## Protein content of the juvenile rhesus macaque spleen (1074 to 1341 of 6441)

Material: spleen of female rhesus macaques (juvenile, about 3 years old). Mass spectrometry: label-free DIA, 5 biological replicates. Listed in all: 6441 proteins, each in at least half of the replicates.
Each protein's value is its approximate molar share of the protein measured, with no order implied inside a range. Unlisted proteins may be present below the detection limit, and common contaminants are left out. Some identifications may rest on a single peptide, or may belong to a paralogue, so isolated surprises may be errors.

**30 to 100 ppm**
A0A1D5Q037 (Platelet glycoprotein Ib beta chain); A0A1D5Q088; A0A1D5Q0D8; A0A1D5Q0H4; A0A1D5Q3N7; A0A1D5Q4Q7; A0A1D5Q5J0; A0A1D5Q622.
A0A1D5Q7F7; A0A1D5Q7J2; A0A1D5Q8U3; A0A1D5Q933; A0A1D5Q9H8; A0A1D5Q9Z0; A0A1D5QA53; A0A1D5QA61.
A0A1D5QBE1; A0A1D5QCH6; A0A1D5QG32; A0A1D5QGZ9; A0A1D5QKS3; A0A1D5QKU8; A0A1D5QLC1; A0A1D5QLD7.
A0A1D5QQR3; A0A1D5QX89; A0A1D5R0S2; A0A1D5R1C2; A0A1D5R708; A0A1D5R8E2; A0A1D5R901; A0A1D5RF14.
A0A1D5RJ46; ABCB4 (Phosphatidylcholine translocator ABCB4) [F7GTL0]; ABRACL (Costars family protein ABRACL) [F6UP30]; ADSL (Adenylosuccinate lyase) [H9F8L9]; AHRR (Programmed cell death protein 6) [H9EN72]; AK3 (Adenylate kinase 3) [F7H3S6]; AKR1D1 (Aldo-keto reductase family 1 member D1) [A0A1D5RJH1]; AKR7A2 (Aflatoxin B1 aldehyde reductase member 2) [H9EXG4].
ALDH16A1 (Aldehyde dehydrogenase family 16 member A1) [G7NLN8]; ALOX12 (Arachidonate 12-lipoxygenase, 12S type) [F7GAZ2]; ALOX15 (Arachidonate 15-lipoxygenase) [F7EPQ4]; APEX1 (DNA repair nuclease/redox regulator APEX1) [F7GIK6]; ARHGAP18 (Rho GTPase-activating protein 18) [F6W8H8]; ATP2A3 (Calcium-transporting ATPase) [F7HDQ2]; ATP8 (ATP synthase complex subunit 8) [A0A088CE98]; BCLAF1 (BCL2 associated transcription factor 1) [H9G2F9].
BPI (Bactericidal permeability-increasing protein) [F6TIW3]; BTF3L4 (Transcription factor BTF3) [G7MH02]; BZW1 (Basic leucine zipper and W2 domains 1) [F6ZFX8]; C19orf10 (UPF0556 protein C19orf10) [G7NMH7]; C1QBP (Complement component 1 Q subcomponent-binding protein, mitochondrial) [F7HPK9]; C5AR1 (C5a anaphylatoxin chemotactic receptor 1) [F7H5Z6]; C9 (Complement component C9) [F7GRY2]; CASP3 (Caspase-3) [H9G0F5].
CBX1 (Chromobox 1) [F7GRX5]; CBX3 (Chromobox 3) [A0A1D5R706]; CCAR2 (Cell cycle and apoptosis regulator 2) [F6RJW4]; CFL2 (Cofilin-2) [G7MXF7]; CHMP1B (Charged multivesicular body protein 1b) [H9EQ92]; CHMP4B (Charged multivesicular body protein 4B) [H9FPW6]; CLIC4 (Chloride intracellular channel protein) [F6PP70]; CLNS1A (Methylosome subunit pICln) [A0A1D5QSS3].
CLU (Clusterin) [F6S885]; CNN3 (Calponin) [A0A1D5QZM8]; CNP (2',3'-cyclic-nucleotide 3'-phosphodiesterase) [A0A1D5R6V1]; COPG1 (Coatomer subunit gamma) [F6Z238]; CORO1C (Coronin) [F6UBA0]; COX7C (Cytochrome c oxidase subunit 7C, mitochondrial) [A0A1D5QG74]; CSE1L (Exportin-2) [F7AUV0]; CTBP1 (C-terminal-binding protein 1) [A0A1D5RJE7].
CTNND1 (Catenin delta 1) [F6QHH2]; CTSH (Pro-cathepsin H) [F6R7P5]; CYFIP1 (Cytoplasmic FMR1-interacting protein 1 isoform a) [H9F9R7]; DCTN1 (Dynactin subunit 1) [A0A1D5R4E5]; DGKA (Diacylglycerol kinase) [F6ZHF9]; DHRS1 (Dehydrogenase/reductase SDR family member 1) [F6TF03]; DKC1 (H/ACA ribonucleoprotein complex subunit DKC1) [A0A1D5REQ8]; DNAJA2 (DnaJ homolog subfamily A member 2) [G7NP88].
DOCK8 (Dedicator of cytokinesis 8) [F7BKY8]; DRB1 (MHC class II antigen) [Q5WMG0]; DTNBP1 (Dysbindin isoform a) [H9G0J9]; DYNLRB1 (Dynein light chain roadblock) [F7B1L6]; ECI1 (Enoyl-CoA delta isomerase 1, mitochondrial) [F6QGV0]; EGK_02524 (Tyrosine-protein kinase) [G7N542]; EGK_03771 (SAP domain-containing ribonucleoprotein) [G7N7A0]; EGK_07119 (Isobutyryl-CoA dehydrogenase, mitochondrial) [G7ND70].
EGK_08829 (Formin like 1) [G7NJ49]; EGK_09938 (Endophilin-A2) [G7NLX0]; EGK_10413 (Peptidyl-prolyl cis-trans isomerase) [G7NLF2]; EGK_12095 (Serotransferrin) [G7MJR4]; EGK_12173 (Dynein light intermediate chain) [G7MK02]; EGK_12361 (NADH dehydrogenase [ubiquinone] 1 beta subcomplex subunit 10) [G7NQT8]; EGK_13188 (Protein KNP-I) [G7MMH7]; EGK_14568 (Histone H2B) [G7MR45].
EGK_14783 (Tapasin) [G7MRQ2]; EGK_20314 (SH3 domain-containing kinase-binding protein 1) [G7NSC9]; EGK_20384 (Peptidyl-prolyl cis-trans isomerase D) [G7NSZ6]; EGK_20722 (Ku domain-containing protein) [G7NSF2]; EIF2S1 (Eukaryotic translation initiation factor 2 subunit 1) [F7EFD7]; EIF2S3 (protein-synthesizing GTPase) [F7DQV0]; EIF3B (Eukaryotic translation initiation factor 3 subunit B) [F6RP77]; EIF3D (Eukaryotic translation initiation factor 3 subunit D) [A0A1D5Q459].
EIF3I (Eukaryotic translation initiation factor 3 subunit I) [H9G180]; EIF4H (Eukaryotic translation initiation factor 4H) [F7HNN0]; EML6 (EMAP like 6) [F6UZU8]; ERAP1 (Aminopeptidase) [A0A1D5Q8U0]; ERLIN2 (Erlin) [F6R5W0]; F11R (Junctional adhesion molecule A) [F6V2A5]; F6QDA6; F6QKR4.
F6QPG9; F6W2W2; F6WIE8; F6Z6Q9; F7ALX8; F7BS81; F7C7P2; F7D0N2.
F7E6W4; F7FBU3; F7FEL4; F7G8J6; F7GF27; F7GKI2; F7GVF3; F7H3X5.
F7HAK4; F7HLH9; F7HQD3; FAHD2A (Fumarylacetoacetate hydrolase domain containing 2A) [H9FV51]; FCGR3A (Low affinity immunoglobulin gamma Fc region receptor III-A) [A3RFZ7]; FIS1 (Claudin) [F7CD22]; FKBP1A (peptidylprolyl isomerase) [F6XMD4]; FKBP3 (peptidylprolyl isomerase) [A0A1D5RJL3].
FUBP3 (Far upstream element-binding protein 3) [H9ETL7]; G7NSK0; GALE (UDP-glucose 4-epimerase) [H9EVN6]; GBP1 (Interferon-induced guanylate-binding protein 1) [H9Z7N0]; GC (Vitamin D-binding protein) [F6WR34]; GET3 (Guided entry of tail-anchored proteins factor 3, ATPase) [A0A1D5QW63]; GIMAP8 (GTPase IMAP family member 8) [F7FRE9]; GPSM3 (G protein signaling modulator 3) [F7HCS0].
GRK2 (G protein-coupled receptor kinase) [H9FQI5]; H9FRU4; H9H302 (Immunoglobulin lambda variable 3-9); H9H3N2; HARS1 (Histidine--tRNA ligase, cytoplasmic) [G7MUZ2]; HEBP1 (Heme-binding protein 1) [F6UQB6]; HK3 (Hexokinase-3) [G7MU33]; HPRT1 (Hypoxanthine phosphoribosyltransferase) [H9EQK3].
HPX (Hemopexin) [F7C9A4]; HSD17B4 (Peroxisomal multifunctional enzyme type 2) [H9Z8E0]; IMPDH2 (Inosine-5'-monophosphate dehydrogenase) [F6VXT4]; INPP5D (phosphatidylinositol-3,4,5-trisphosphate 5-phosphatase) [H9Z8L8]; ITGA2B (Integrin alpha-IIb) [F7E7I7]; ITGB5 (Integrin beta) [F7GE04]; LIMS1 (LIM and senescent cell antigen-like-containing domain protein) [F7GXN4]; LMAN1 (Lectin, mannose binding 1) [F6SS58].
LOC100427967 (Galectin) [A0A1D5R3Y0]; LOC700544 (Coiled-coil domain-containing protein 162-like) [F7DJT9]; LOC711174 (Large ribosomal subunit protein eL21) [F7ABL3]; LOC716161 (Thymidine phosphorylase) [F7GLL4]; LUC7L (LUC7 like) [G7NQC4]; LYN (Tyrosine-protein kinase) [A0A1D5QVT2]; MAGOH (Mago homolog, exon junction complex subunit) [H9FUG1]; MAMU-DPA (MHC class II antigen) [M9V568].
Mamu-DQA1 (MHC class II antigen) [A0A060UII4]; MARS1 (Methionine--tRNA ligase, cytoplasmic) [F6WGN2]; MAT2B (Methionine adenosyltransferase 2 subunit beta) [F6RZ93]; MRC1 (Macrophage mannose receptor 1) [F6PK24]; MTPN (Myotrophin) [F7H568]; MYADM (Myeloid-associated differentiation marker) [G7NN51]; MYH10 (Myosin-10) [A0A1D5QLL7]; MYL3 (Myosin light chain 3) [A0A1D5RAU6].
NAPRT (Nicotinate phosphoribosyltransferase) [F7GRT0]; NARS1 (Asparagine--tRNA ligase, cytoplasmic) [A0A1D5QCG7]; NCF1 (Neutrophil cytosolic factor 1) [F6SL33]; NCKAP1L (NCK associated protein 1 like) [F7H8E1]; NDUFA10 (NADH dehydrogenase [ubiquinone] 1 alpha subcomplex subunit 10, mitochondrial) [A0A1D5QYX5]; NDUFA2 (NADH dehydrogenase [ubiquinone] 1 alpha subcomplex subunit 2) [H9EV74]; NDUFS5 (NADH dehydrogenase [ubiquinone] iron-sulfur protein 5) [H9FMQ9]; NIT2 (Omega-amidase NIT2) [A0A1D5QLX2].
NME3 (Nucleoside diphosphate kinase) [H9ELS8]; NOC2L (NOC2 like nucleolar associated transcriptional repressor) [F7GQM7]; NPEPPS (Aminopeptidase) [F6TM63]; NUCB1 (Nucleobindin-1) [F6ZVE3]; NUDC (Nuclear migration protein nudC) [H9FNY2]; NUDT3 (Small ribosomal subunit protein eS10) [F6TQP3]; OSBPL2 (Oxysterol-binding protein) [A0A1D5Q562]; OSGEP (N(6)-L-threonylcarbamoyladenine synthase) [F7FCR0].
P82320 (Neutrophil defensin 6); PAK2 (non-specific serine/threonine protein kinase) [F7GWI2]; PCNA (DNA sliding clamp PCNA) [F6ZD63]; PDCD10 (Programmed cell death 10) [F6V3C0]; PER1 (Period circadian regulator 1) [A0A1I7Q485]; PFKP (ATP-dependent 6-phosphofructokinase) [H9YX92]; PITPNA (Phosphatidylinositol transfer protein alpha isoform) [H9FVV5]; PLD3 (5'-3' exonuclease PLD3) [F6W2K4].
PLEK (Pleckstrin) [F7HM67]; PPA2 (Inorganic pyrophosphatase) [F6PNA5]; PPP1CB (Serine/threonine-protein phosphatase) [H9FWD0]; PPP3CA (Serine/threonine-protein phosphatase) [H9EP04]; PRAF2 (PRA1 family protein) [G7NR88]; PRKACB (cAMP-dependent protein kinase) [F7EBQ5]; PRPF19 (Pre-mRNA-processing factor 19) [G7ND29]; PRPF8 (Pre-mRNA-processing-splicing factor 8) [G7NHM1].
PSMB7 (Proteasome subunit beta) [F7E9M5]; PSMC5 (26S proteasome regulatory subunit 8) [G7NJ84]; PTK7 (Inactive tyrosine-protein kinase 7) [F7G3Z5]; PURB (Purine rich element binding protein B) [I2CY42]; QARS1 (Glutamine--tRNA ligase) [A0A1D5QUA8]; RAB43 (Ras-related protein Rab-43) [I0FIG1]; RAB6B (Ras-related protein Rab-6B) [F7DHQ7]; RAB8B (small monomeric GTPase) [F6YAL9].
RANBP1 (Ran-specific GTPase-activating protein) [F7GMJ1]; RARS1 (Arginine--tRNA ligase, cytoplasmic) [F7ED88]; RAVER1 (Intercellular adhesion molecule 3) [A0A1D5QSM2]; RECQL (ATP-dependent DNA helicase) [F7G353]; RPIA (Ribose-5-phosphate isomerase) [F7H8C8]; RPL28 (Large ribosomal subunit protein eL28) [F7C6E1]; RPS17 (Small ribosomal subunit protein eS17) [F6U8N3]; RRBP1 (Ribosome-binding protein 1) [F6TEB4].
RTCB (RNA-splicing ligase RtcB homolog) [F7HFI7]; RTN1 (Reticulon) [I2CY00]; SAFB2 (Scaffold attachment factor B2) [A0A1D5R145]; SARS1 (Serine--tRNA ligase, cytoplasmic) [H9FY84]; SEC23A (Protein transport protein SEC23) [A0A1D5QES3]; SEC31A (Protein transport protein Sec31A) [F6WSK8]; SERBP1 (SERPINE1 mRNA binding protein 1) [A0A1D5QEH0]; SF3A3 (Splicing factor 3A subunit 3) [G7MFY2].
SHMT2 (Serine hydroxymethyltransferase) [A0A1D5RKP0]; SIL1 (Nucleotide exchange factor SIL1) [A0A1D5Q250]; SLC25A10 (Mitochondrial dicarboxylate carrier) [F7H0R4]; SLFN5 (Schlafen family member 5) [F6SZU8]; SNRNP200 (U5 small nuclear ribonucleoprotein 200 kDa helicase) [I0FQ43]; SNRPA1 (Small nuclear ribonucleoprotein polypeptide A') [F7H780]; SNX6 (Sorting nexin) [F7FEN7]; SORBS2 (Sorbin and SH3 domain containing 2) [F6S7N6].
SRP14 (Signal recognition particle 14 kDa protein) [A0A1D5RHB4]; STRBP (Spermatid perinuclear RNA-binding protein) [F6W6A5]; SUCLA2 (Succinate--CoA ligase [ADP-forming] subunit beta, mitochondrial) [H9EWH0]; SUGT1 (Protein SGT1 homolog) [H9ERY9]; SUN2 (SUN domain-containing protein 2 isoform b) [H9FSI8]; SYK (Tyrosine-protein kinase) [F7GLV2]; TAP2 (Antigen peptide transporter 2) [I0FUL1]; TARDBP (TAR DNA-binding protein 43) [H9EMX3].
TFAM (Transcription factor A, mitochondrial) [F7FXP0]; THOP1 (Thimet oligopeptidase) [H9FZ26]; TIAL1 (Nucleolysin TIAR) [H9EMX2]; TINAGL1 (Tubulointerstitial nephritis antigen-like isoform 1) [G7MI74]; TMX1 (Thioredoxin-related transmembrane protein 1) [F7FWZ6]; TOP2B (DNA topoisomerase 2) [A0A1D5R7M0]; TPD52L2 (Tumor protein D54 isoform a) [G7N411]; TPP2 (Tripeptidyl-peptidase 2) [F7FH37].
TPT1 (Translationally-controlled tumor protein) [A0A1D5R125]; TSN (Translin) [A0A1D5Q6F0]; TXNL1 (Thioredoxin-like protein 1) [A0A1D5R8L9]; U2SURP (U2 snRNP-associated SURP motif-containing protein) [F7H294]; UBE2K (Ubiquitin-conjugating enzyme E2 K) [F6UEX6]; UFC1 (Ubiquitin-fold modifier-conjugating enzyme 1) [H9ELX9]; UFM1 (Ubiquitin-fold modifier 1) [F6VE95]; USMG5 (Up-regulated during skeletal muscle growth protein 5) [F7FIY7].
USP14 (Ubiquitin carboxyl-terminal hydrolase) [A0A1D5QG07]; VPS26A (VPS26, retromer complex component A) [H9EPD6]; VTN (Vitronectin) [F6SSW9]; YAP1 (Yes1 associated transcriptional regulator) [A0A1D5QLM0].